Title: Homo sapiens SLC1A1 (Excitatory amino acid transporter 3)

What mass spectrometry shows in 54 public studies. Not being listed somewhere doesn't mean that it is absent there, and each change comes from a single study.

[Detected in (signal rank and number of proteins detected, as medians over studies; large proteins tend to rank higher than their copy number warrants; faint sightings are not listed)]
- NUGC cells | no. 920 of 2200 (1 study)
- NUGC-4 cells | no. 990 of 2300 (1 study)
- bile duct | no. 2300 of 4600 (1 study)
- intestinal organoid monolayers (Homo sapiens with microbial community) | no. 2800 of 6300 (1 study)
- hepatocyte-like cells | no. 2000 of 3300 (1 study)
- intestinal epithelial cell monolayers | no. 3000 of 5500 (1 study)
- jejunal enteroids | no. 3400 of 6700 (1 study)
- A375R cells | no. 3200 of 5600 (1 study)
- articular chondrocytes | no. 3700 of 7200 (1 study)
- Calu-3 cells | no. 3800 of 7400 (2 studies, 3700 to 4000)
- jejunal mucosa | no. 3600 of 6400 (1 study)
- Calu-3 cells (Homo sapiens with Severe acute respiratory syndrome coronavirus 2) | no. 4000 of 7400 (4 studies, 810 to 4100)
- iPSC-derived cortical neurons | no. 3200 of 4600 (1 study)
- kidney tubulointerstitium | no. 3900 of 6800 (1 study)
- hippocampus | no. 3500 of 5300 (1 study)
- induced hepatocytes | no. 3700 of 5900 (1 study)
- jejunal enterocytes | no. 3900 of 6200 (1 study)
- hippocampal graft (Homo sapiens with Mus musculus) | no. 4300 of 7600 (1 study)
- Caco-2 cells (Homo sapiens with Severe acute respiratory syndrome coronavirus 2) | no. 4300 of 7400 (1 study)
- patient-derived tumoroids | no. 4100 of 6600 (1 study)
- HEK293 cells | no. 4700 of 8700 (1 study)
- MRC-5 cells | no. 3900 of 5900 (1 study)
- CA1 region of hippocampus | no. 3700 of 5300 (1 study)
- colon organoids | no. 4200 of 6800 (1 study)
- AsPC-1 cells | no. 4200 of 6700 (1 study)
- Caco-2 cells | no. 4500 of 7400 (1 study)
- A375 cells | no. 4400 of 6900 (2 studies, 3800 to 4900)
- proximal tubular epithelial cells | no. 4300 of 6400 (1 study)
- MRC-5 cells (Homo sapiens with Simian adenovirus Y25 with Severe acute respiratory syndrome coronavirus 2) | no. 4100 of 5900 (1 study)
- kidney | no. 4300 of 6400 (1 study)
- HT-29 cells | no. 5000 of 8000 (2 studies, 4000 to 5900)
- breast | no. 4800 of 7300 (1 study)
- Ewing sarcoma cells | no. 5000 of 7300 (1 study)
- lung endothelial cells | no. 5600 of 8500 (1 study)
- kidney endothelial cells | no. 5600 of 8500 (1 study)
- aortic endothelial cells | no. 5700 of 8600 (1 study)
- kidney tubular epithelial cells | no. 6300 of 9200 (1 study)
- iPSC-derived cardiomyocytes | no. 7500 of 11000 (1 study)

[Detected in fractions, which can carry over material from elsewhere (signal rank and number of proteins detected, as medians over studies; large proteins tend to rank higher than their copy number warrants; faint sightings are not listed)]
- amniotic fluid, extracellular vesicles | no. 690 of 4100 (2 studies, 570 to 800)

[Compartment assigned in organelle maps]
- Golgi apparatus, including endosome and lysosome | NCI-H322 cells
- endoplasmic reticulum, including peroxisome (UniProt gives cell membrane and apical cell membrane) | U251 cells
- plasma membrane | iNeurons

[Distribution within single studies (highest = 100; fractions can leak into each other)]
- thyroid cancer cells 100, pleura cancer cell lines 45
- HCC1187 cells 100, HCC1954 cells 40, HCC70 cells 10, BT-549 cells 8, down to MCF7 cells 5
- COG-LL-356h cells 100, PEER cells 23, BE-13 cells 22, RCH-ACV cells 20, down to Kasumi-10 cells 14
- NUGC cells 100

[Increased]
- extracellular vesicles isolated from human amniotic fluid; term vs second trimester gestation: 1.9x (n=6)
- human HCC827 lung adenocarcinoma cells; gefitinib-resistant HCC827/GR vs parental HCC827: quantified only in GR resistant (n=3)
- hepatic progenitor cells (day 9 of differentiation) derived from human embryonic stem cells; HNF4A DNA-binding domain deletion vs wild type, at day 9: 1.7x (n=4)
- human Ff-I01 iPSCs differentiated into hepatocyte-like cells in 2D culture; day 4 of differentiation vs day 0 iPSCs: 1.8x (n=2)
- human Ff-I01 iPSCs differentiated into hepatocyte-like cells in 2D culture; day 7 of differentiation vs day 0 iPSCs: 1.8x (n=3)
- human Ff-I01 iPSCs differentiated into hepatocyte-like cells in 2D culture; day 9 of differentiation vs day 0 iPSCs: 2.2x (n=3)
- human Ff-I01 iPSCs differentiated into hepatocyte-like cells in 2D culture; day 11 of differentiation vs day 0 iPSCs: 4.5x (n=3); this study has 3 more such comparisons
- human jejunal enteroids derived from adult stem cells; apical-out suspension culture vs Matrigel culture, both in differentiation medium for 6 days: 2x (n=4)
- membrane proteins from human lung adenocarcinoma cell lines; CL1-5 cell line vs CL1-0 cell line: 2x (n=3)

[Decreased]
- human A375 melanoma cells; riboflavin-deficient vs 1 µM riboflavin medium, 144 h: 1.7x (n=5)
- surgically resected breast tissue from patients with triple-negative breast cancer; triple-negative breast tumor vs matched adjacent non-tumor tissue: 1.5x (n=9)
- embryoid bodies differentiated from human hi12 iPSCs vs human hi12 induced pluripotent stem cells; embryoid bodies vs iPSCs: 2.8x (n=3)
- human HEK293 cells; SDHA knockout vs control: 2.3x (n=3)
- human HEK293T cells; MARCHF6 knockout vs non-targeting control: 1.4x (n=3)
- human induced pluripotent stem cells 201B7 vs human dermal fibroblasts HDF1388 in culture; iPSC 201B7 vs parental dermal fibroblasts: quantified only in Fibroblasts (n=3)
- human KOLF2.1J iPSCs differentiated into neurons in culture; day 7 of neuronal differentiation vs undifferentiated iPSCs: quantified only in day 0 (n=5)
- human KOLF2.1J iPSCs differentiated into neurons in culture; day 28 of neuronal differentiation vs undifferentiated iPSCs: 1.7x (n=5)
- human PSN1 pancreatic cancer cells; JNJ-64619178 plus indisulam (96 h) vs DMSO: 1.9x (n=8)

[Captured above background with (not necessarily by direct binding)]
- acyl-biotin exchange pull-downs from human HEK293T cells; with hydroxylamine vs without hydroxylamine: quantified only in with hydroxylamine (n=2)
- GFP-Trap pull-downs from lentivirally transduced human HUVECs; mEGFP-SEC22B pull-down vs mEGFP alone pull-down: quantified only in SEC22B-GFP (n=3)
- streptavidin pull-downs of biotinylated proteins from human MRC-5/hTERT lung fibroblasts expressing TurboID fusions; IFNAR1-TurboID vs Lyn11-GFP-TurboID, both with IFN-α2 for 20 min: 12x (n=3)
- streptavidin pull-downs of newly synthesized extracellular matrix proteins from human NCI-H358 lung carcinoma cell tumoroids; Ac4GalNAz-labelled pull-down vs vehicle (DMSO) pull-down: quantified only in tumoroid Ac4GalNAz (n=4)

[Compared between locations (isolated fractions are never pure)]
- Homo sapiens trophectoderm stem cells; extracellular vesicles vs whole cell lysate: 7x higher (n=6)

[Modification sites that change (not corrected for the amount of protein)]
- S517 phosphorylation (P43005): human ML-1 cells; 10% serum (10 min) vs untreated: 80x lower (n=4)